# Tb927.5.950 (monothiol glutaredoxin, putative), Trypanosoma brucei [Tb927.5.950:mRNA-p1]

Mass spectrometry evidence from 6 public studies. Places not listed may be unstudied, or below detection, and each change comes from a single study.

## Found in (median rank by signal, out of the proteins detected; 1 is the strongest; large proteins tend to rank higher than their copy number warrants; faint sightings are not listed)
cultured cells: no. 680 of 3700 (4 studies, 640 to 1000)
bloodstream form: no. 930 of 3900 (1 study)

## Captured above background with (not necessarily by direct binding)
eYFP-MVP1 pull-down vs untagged parental control, Brij-36 low salt [anti-GFP pull-downs from procyclic-form Trypanosoma brucei brucei cells]: 3.5-fold (n=3)
eYFP-MVP1 pull-down vs untagged parental control, Triton X-100 high salt [anti-GFP pull-downs from procyclic-form Trypanosoma brucei brucei cells]: 2.2-fold (n=3)